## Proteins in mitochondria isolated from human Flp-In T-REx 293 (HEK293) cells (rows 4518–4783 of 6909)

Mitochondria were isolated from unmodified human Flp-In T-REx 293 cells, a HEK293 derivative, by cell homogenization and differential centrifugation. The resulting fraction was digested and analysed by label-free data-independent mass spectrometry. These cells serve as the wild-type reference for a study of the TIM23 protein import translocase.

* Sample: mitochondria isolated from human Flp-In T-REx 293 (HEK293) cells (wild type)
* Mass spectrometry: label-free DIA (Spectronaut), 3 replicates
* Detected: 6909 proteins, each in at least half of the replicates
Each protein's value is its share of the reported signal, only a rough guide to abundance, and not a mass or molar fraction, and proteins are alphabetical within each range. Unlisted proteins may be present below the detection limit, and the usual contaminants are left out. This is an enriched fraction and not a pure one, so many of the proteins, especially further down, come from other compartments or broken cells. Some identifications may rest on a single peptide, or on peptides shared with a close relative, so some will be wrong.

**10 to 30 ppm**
Gene,Protein id,Name
AAGAB,Q6PD74,Alpha- and gamma-adaptin-binding protein p34
ABCG2,Q9UNQ0,Broad substrate specificity ATP-binding cassette transporter ABCG2
ABHD17B,Q5VST6,Alpha/beta hydrolase domain-containing protein 17B
ACAP2,Q15057,"Arf-GAP with coiled-coil, ANK repeat and PH domain-containing protein 2"
ANGEL1,Q9UNK9,Protein angel homolog 1
ANKHD1,Q8IWZ3,Ankyrin repeat and KH domain-containing protein 1
ANTXR2,P58335,Anthrax toxin receptor 2
ANXA4,P09525,Annexin A4
AP1AR,Q63HQ0,AP-1 complex-associated regulatory protein
APOBEC3C,Q9NRW3,DNA dC->dU-editing enzyme APOBEC-3C
ARHGEF26,Q96DR7,Rho guanine nucleotide exchange factor 26
ARL13B,Q3SXY8,ADP-ribosylation factor-like protein 13B
ARL5B,Q96KC2,ADP-ribosylation factor-like protein 5B
B3GALNT2,Q8NCR0,"UDP-GalNAc:beta-1,3-N-acetylgalactosaminyltransferase 2"
B4GALT6,Q9UBX8,"Beta-1,4-galactosyltransferase 6"
BCCIP,Q9P287,BRCA2 and CDKN1A-interacting protein
BLTP2,Q14667,Bridge-like lipid transfer protein family member 2
BMS1,Q14692,Ribosome biogenesis protein BMS1 homolog
C1orf53,Q5VUE5,Uncharacterized protein C1orf53
CALHM5,Q8N5C1,Calcium homeostasis modulator protein 5
CAV2,P51636,Caveolin-2
CBX1,P83916,Chromobox protein homolog 1
CCDC88A,Q3V6T2,Girdin
CCDC97,Q96F63,Coiled-coil domain-containing protein 97
CCP110,O43303,Centriolar coiled-coil protein of 110 kDa
CDC123,O75794,Translation initiation factor eIF2 assembly protein
CDC27,P30260,Cell division cycle protein 27 homolog
CDK4,P11802,Cyclin-dependent kinase 4
CELSR1,Q9NYQ6,Cadherin EGF LAG seven-pass G-type receptor 1
CEMIP2,Q9UHN6,Cell surface hyaluronidase CEMIP2
CEP170B,Q9Y4F5,Centrosomal protein of 170 kDa protein B
CEP57,Q86XR8,Centrosomal protein of 57 kDa
CEP89,Q96ST8,Centrosomal protein of 89 kDa
CERCAM,Q5T4B2,Inactive glycosyltransferase 25 family member 3
CERS4,Q9HA82,Ceramide synthase 4
CHMP4C,Q96CF2,Charged multivesicular body protein 4c
CHPF,Q8IZ52,Chondroitin sulfate synthase 2
CHRNA5,P30532,Neuronal acetylcholine receptor subunit alpha-5
CHTOP,Q9Y3Y2,Chromatin target of PRMT1 protein
CMSS1,Q9BQ75,Protein CMSS1
CNOT11,Q9UKZ1,CCR4-NOT transcription complex subunit 11
COBLL1,Q53SF7,Cordon-bleu protein-like 1
COG7,P83436,Conserved oligomeric Golgi complex subunit 7
COG8,Q96MW5,Conserved oligomeric Golgi complex subunit 8
COMMD2,Q86X83,COMM domain-containing protein 2
COMMD8,Q9NX08,COMM domain-containing protein 8
CORO1A,P31146,Coronin-1A
CROT,Q9UKG9,Peroxisomal carnitine O-octanoyltransferase
CRTC2,Q53ET0,CREB-regulated transcription coactivator 2
CSGALNACT2,Q8N6G5,Chondroitin sulfate N-acetylgalactosaminyltransferase 2
CTNNBL1,Q8WYA6,Beta-catenin-like protein 1
CTPS2,Q9NRF8,CTP synthase 2
DAPK3,O43293,Death-associated protein kinase 3
DDX24,Q9GZR7,ATP-dependent RNA helicase DDX24
DDX41,Q9UJV9,Probable ATP-dependent RNA helicase DDX41
DHX36,Q9H2U1,ATP-dependent DNA/RNA helicase DHX36
DSN1,Q9H410,Kinetochore-associated protein DSN1 homolog
DUSP3,P51452,Dual specificity protein phosphatase 3
EFHD1,Q9BUP0,EF-hand domain-containing protein D1
ELAPOR2,A8MWY0,Endosome/lysosome-associated apoptosis and autophagy regulator family member 2
ELMO2,Q96JJ3,Engulfment and cell motility protein 2
EPB41L1,Q9H4G0,Band 4.1-like protein 1
EPHA3,P29320,Ephrin type-A receptor 3
ERCC2,P18074,General transcription and DNA repair factor IIH helicase subunit XPD
ERI1,Q8IV48,3'-5' exoribonuclease 1
ESRP2,Q9H6T0,Epithelial splicing regulatory protein 2
EXOSC9,Q06265,Exosome complex component RRP45
FAT1,Q14517,Protocadherin Fat 1
FITM2,Q8N6M3,Acyl-coenzyme A diphosphatase FITM2
GALNT11,Q8NCW6,Polypeptide N-acetylgalactosaminyltransferase 11
GATAD2B,Q8WXI9,Transcriptional repressor p66-beta
GATD1,Q8NB37,Glutamine amidotransferase-like class 1 domain-containing protein 1
GFPT1,Q06210,Glutamine--fructose-6-phosphate aminotransferase [isomerizing] 1
GGA1,Q9UJY5,ADP-ribosylation factor-binding protein GGA1
GLI3,P10071,Transcriptional activator GLI3
GLRX2,Q9NS18,"Glutaredoxin-2, mitochondrial"
GSTP1,P09211,Glutathione S-transferase P
GTF3C2,Q8WUA4,General transcription factor 3C polypeptide 2
GTF3C5,Q9Y5Q8,General transcription factor 3C polypeptide 5
GTPBP1,O00178,GTP-binding protein 1
GUCY1B1,Q02153,Guanylate cyclase soluble subunit beta-1
HAUS1,Q96CS2,HAUS augmin-like complex subunit 1
HELZ,P42694,Probable helicase with zinc finger domain
HLA-E,P13747,"HLA class I histocompatibility antigen, alpha chain E"
HOOK3,Q86VS8,Protein Hook homolog 3
HPF1,Q9NWY4,Histone PARylation factor 1
IFITM1,P13164,Interferon-induced transmembrane protein 1
IGBP1,P78318,Immunoglobulin-binding protein 1
IMMP1L,Q96LU5,Mitochondrial inner membrane protease subunit 1
IMP3,Q9NV31,U3 small nucleolar ribonucleoprotein protein IMP3
IPO11,Q9UI26,Importin-11
IQSEC1,Q6DN90,IQ motif and SEC7 domain-containing protein 1
IQSEC2,Q5JU85,IQ motif and SEC7 domain-containing protein 2
ITGB4,P16144,Integrin beta-4
KDM3B,Q7LBC6,Lysine-specific demethylase 3B
KLHL9,Q9P2J3,Kelch-like protein 9
KNOP1,Q1ED39,Lysine-rich nucleolar protein 1
KNTC1,P50748,Kinetochore-associated protein 1
L1CAM,P32004,Neural cell adhesion molecule L1
L1RE1,Q9UN81,LINE-1 retrotransposable element ORF1 protein
LEPR,P48357,Leptin receptor
LIX1L,Q8IVB5,LIX1-like protein
LMO7,Q8WWI1,LIM domain only protein 7
LRBA,P50851,Lipopolysaccharide-responsive and beige-like anchor protein
LRIG2,O94898,Leucine-rich repeats and immunoglobulin-like domains protein 2
LRP6,O75581,Low-density lipoprotein receptor-related protein 6
LTBP4,Q8N2S1,Latent-transforming growth factor beta-binding protein 4
MADD,Q8WXG6,MAP kinase-activating death domain protein
MANBA,O00462,Beta-mannosidase
MAP7D3,Q8IWC1,MAP7 domain-containing protein 3
MAPT,P10636,Microtubule-associated protein tau
MB21D2,Q8IYB1,Nucleotidyltransferase MB21D2
MBTPS1,Q14703,Membrane-bound transcription factor site-1 protease
MCMBP,Q9BTE3,Mini-chromosome maintenance complex-binding protein
MCOLN3,Q8TDD5,Mucolipin-3
MEAF6,Q9HAF1,Chromatin modification-related protein MEAF6
MELK,Q14680,Maternal embryonic leucine zipper kinase
MGAT5,Q09328,"Alpha-1,6-mannosylglycoprotein 6-beta-N-acetylglucosaminyltransferase A"
MKRN2,Q9H000,E3 ubiquitin-protein ligase makorin-2
MTG2,Q9H4K7,Mitochondrial ribosome-associated GTPase 2
MTMR6,Q9Y217,"Phosphatidylinositol-3,5-bisphosphate 3-phosphatase MTMR6"
MTR,Q99707,Methionine synthase
MTRF1L,Q9UGC7,"Peptide chain release factor 1-like, mitochondrial"
NAA16,Q6N069,"N-alpha-acetyltransferase 16, NatA auxiliary subunit"
NANS,Q9NR45,N-acetylneuraminate-9-phosphate synthase
NCOA7,Q8NI08,Nuclear receptor coactivator 7
NDC80,O14777,Kinetochore protein NDC80 homolog
NECTIN1,Q15223,Nectin-1
NELFCD,Q8IXH7,Negative elongation factor C/D
NEO1,Q92859,Neogenin
NFATC2IP,Q8NCF5,NFATC2-interacting protein
NGLY1,Q96IV0,Peptide-N(4)-(N-acetyl-beta-glucosaminyl)asparagine amidase
NHSL1,Q5SYE7,NHS-like protein 1
NIPA1,Q7RTP0,Magnesium transporter NIPA1
NKIRAS2,Q9NYR9,NF-kappa-B inhibitor-interacting Ras-like protein 2
NOC3L,Q8WTT2,Nucleolar complex protein 3 homolog
NOP16,Q9Y3C1,Nucleolar protein 16
NRDC,O43847,Nardilysin
NRN1,Q9NPD7,Neuritin
NTHL1,P78549,Endonuclease III-like protein 1
NUBP1,P53384,Cytosolic Fe-S cluster assembly factor NUBP1
NUDCD3,Q8IVD9,NudC domain-containing protein 3
OGA,O60502,Protein O-GlcNAcase
OGFOD3,Q6PK18,2-oxoglutarate and iron-dependent oxygenase domain-containing protein 3
P3H2,Q8IVL5,Prolyl 3-hydroxylase 2
PANX1,Q96RD7,Pannexin-1
PAPSS1,O43252,Bifunctional 3'-phosphoadenosine 5'-phosphosulfate synthase 1
PCNX3,Q9H6A9,Pecanex-like protein 3
PDE3B,Q13370,"cGMP-inhibited 3',5'-cyclic phosphodiesterase 3B"
PDRG1,Q9NUG6,p53 and DNA damage-regulated protein 1
PDXP,Q96GD0,Chronophin
PEX13,Q92968,Peroxisomal membrane protein PEX13
PEX26,Q7Z412,Peroxisome assembly protein 26
PHACTR4,Q8IZ21,Phosphatase and actin regulator 4
PHC2,Q8IXK0,Polyhomeotic-like protein 2
PHF6,Q8IWS0,PHD finger protein 6
PHIP,Q8WWQ0,PH-interacting protein
PIGX,Q8TBF5,"GPI alpha-1,4-mannosyltransferase I, stabilizing subunit"
PLCB4,Q15147,"1-phosphatidylinositol 4,5-bisphosphate phosphodiesterase beta-4"
PLD2,O14939,Phospholipase D2
PLEKHA6,Q9Y2H5,Pleckstrin homology domain-containing family A member 6
PLEKHH3,Q7Z736,Pleckstrin homology domain-containing family H member 3
PLPP6,Q8IY26,Polyisoprenoid diphosphate/phosphate phosphohydrolase PLPP6
PNPLA8,Q9NP80,Calcium-independent phospholipase A2-gamma
POLR3C,Q9BUI4,DNA-directed RNA polymerase III subunit RPC3
POM121,Q96HA1,Nuclear envelope pore membrane protein POM 121
PPIG,Q13427,Peptidyl-prolyl cis-trans isomerase G
PPIL3,Q9H2H8,Peptidyl-prolyl cis-trans isomerase-like 3
PPIL4,Q8WUA2,Peptidyl-prolyl cis-trans isomerase-like 4
PPM1K,Q8N3J5,Protein phosphatase Mn(2+)-dependent 1K
PPME1,Q9Y570,Protein phosphatase methylesterase 1
PPP1R10,Q96QC0,Serine/threonine-protein phosphatase 1 regulatory subunit 10
PPP1R12C,Q9BZL4,Protein phosphatase 1 regulatory subunit 12C
PPP1R7,Q15435,Protein phosphatase 1 regulatory subunit 7
PYGL,P06737,"Glycogen phosphorylase, liver form"
Q6ZSR9,Q6ZSR9,Uncharacterized protein FLJ45252
RAB27B,O00194,Ras-related protein Rab-27B
RAB32,Q13637,Ras-related protein Rab-32
RB1,P06400,Retinoblastoma-associated protein
RCOR1,Q9UKL0,REST corepressor 1
RETREG1,Q9H6L5,Reticulophagy regulator 1
RFC3,P40938,Replication factor C subunit 3
RFX5,P48382,DNA-binding protein RFX5
RGP1,Q92546,RAB6A-GEF complex partner protein 2
RIC8A,Q9NPQ8,Chaperone Ric-8A
RIMOC1,A6NDU8,RAB7A-interacting MON1-CCZ1 complex subunit 1
RIOK2,Q9BVS4,Serine/threonine-protein kinase RIO2
RNF13,O43567,E3 ubiquitin-protein ligase RNF13
RPIA,P49247,Ribose-5-phosphate isomerase
RPS6KA1,Q15418,Ribosomal protein S6 kinase alpha-1
RPUSD4,Q96CM3,"Pseudouridylate synthase RPUSD4, mitochondrial"
RRS1,Q15050,Ribosome biogenesis regulatory protein homolog
RSRC2,Q7L4I2,Arginine/serine-rich coiled-coil protein 2
RTN1,Q16799,Reticulon-1
RTN4RL2,Q86UN3,Reticulon-4 receptor-like 2
SART1,O43290,U4/U6.U5 tri-snRNP-associated protein 1
SATB1,Q01826,DNA-binding protein SATB1
SAV1,Q9H4B6,Protein salvador homolog 1
SBF1,O95248,Myotubularin-related protein 5
SCARF2,Q96GP6,Scavenger receptor class F member 2
SCRN1,Q12765,Secernin-1
SCYL2,Q6P3W7,SCY1-like protein 2
SGMS1,Q86VZ5,Phosphatidylcholine:ceramide cholinephosphotransferase 1
SGMS2,Q8NHU3,Phosphatidylcholine:ceramide cholinephosphotransferase 2
SIN3A,Q96ST3,Paired amphipathic helix protein Sin3a
SLC25A28,Q96A46,Mitoferrin-2
SLC25A32,Q9H2D1,Solute carrier family 25 member 32
SLC25A40,Q8TBP6,Mitochondrial glutathione transporter SLC25A40
SLC2A8,Q9NY64,"Solute carrier family 2, facilitated glucose transporter member 8"
SLC67A1,Q96BI1,Solute carrier family 67 member A1
SMARCC1,Q92922,SWI/SNF complex subunit SMARCC1
SMG8,Q8ND04,Nonsense-mediated mRNA decay factor SMG8
SMIM10L1,P0DMW3,Small integral membrane protein 10-like protein 1
SMNDC1,O75940,Survival of motor neuron-related-splicing factor 30
SNF8,Q96H20,Vacuolar-sorting protein SNF8
SNRNP27,Q8WVK2,U4/U6.U5 small nuclear ribonucleoprotein 27 kDa protein
SNX19,Q92543,Sorting nexin-19
SORBS2,O94875,Sorbin and SH3 domain-containing protein 2
SPEN,Q96T58,Msx2-interacting protein
SPRING1,Q9H741,SREBP regulating gene protein
SQSTM1,Q13501,Sequestosome-1
ST7L,Q8TDW4,Suppressor of tumorigenicity 7 protein-like
STAT1,P42224,Signal transducer and activator of transcription 1-alpha/beta
STK10,O94804,Serine/threonine-protein kinase 10
SYMPK,Q92797,Symplekin
SYT10,Q6XYQ8,Synaptotagmin-10
SYT11,Q9BT88,Synaptotagmin-11
TBC1D4,O60343,TBC1 domain family member 4
TC2N,Q8N9U0,Tandem C2 domains nuclear protein
TCAF1,Q9Y4C2,TRPM8 channel-associated factor 1
TDRD3,Q9H7E2,Tudor domain-containing protein 3
TERF2,Q15554,Telomeric repeat-binding factor 2
THYN1,Q9P016,Thymocyte nuclear protein 1
TIMP1,P01033,Metalloproteinase inhibitor 1
TMEM120A,Q9BXJ8,Transmembrane protein 120A
TMEM131,Q92545,Transmembrane protein 131
TMEM131L,A2VDJ0,Transmembrane protein 131-like
TMEM132A,Q24JP5,Transmembrane protein 132A
TMEM163,Q8TC26,Transmembrane protein 163
TMEM167B,Q9NRX6,Protein kish-B
TMEM263,Q8WUH6,Transmembrane protein 263
TMEM35B,Q8NCS4,Transmembrane protein 35B
TNKS1BP1,Q9C0C2,182 kDa tankyrase-1-binding protein
TP53BP1,Q12888,TP53-binding protein 1
TPD52L1,Q16890,Tumor protein D53
TRAM2,Q15035,Translocating chain-associated membrane protein 2
TRAPPC9,Q96Q05,Trafficking protein particle complex subunit 9
TRIM9,Q9C026,E3 ubiquitin-protein ligase TRIM9
TRIT1,Q9H3H1,tRNA dimethylallyltransferase
TRMT5,Q32P41,tRNA (guanine(37)-N(1))-methyltransferase
TTC39C,Q8N584,Tetratricopeptide repeat protein 39C
UBA2,Q9UBT2,SUMO-activating enzyme subunit 2
UBXN8,O00124,UBX domain-containing protein 8
UCHL3,P15374,Ubiquitin carboxyl-terminal hydrolase isozyme L3
UGDH,O60701,UDP-glucose 6-dehydrogenase
URI1,O94763,Unconventional prefoldin RPB5 interactor 1
UROD,P06132,Uroporphyrinogen decarboxylase
USP33,Q8TEY7,Ubiquitin carboxyl-terminal hydrolase 33
USP6NL,Q92738,USP6 N-terminal-like protein
VPS13C,Q709C8,Intermembrane lipid transfer protein VPS13C
VPS52,Q8N1B4,Vacuolar protein sorting-associated protein 52 homolog
WDR11,Q9BZH6,WD repeat-containing protein 11
WDR36,Q8NI36,WD repeat-containing protein 36
ZDHHC7,Q9NXF8,Palmitoyltransferase ZDHHC7
ZNHIT2,Q9UHR6,Zinc finger HIT domain-containing protein 2
ZSWIM8,A7E2V4,Zinc finger SWIM domain-containing protein 8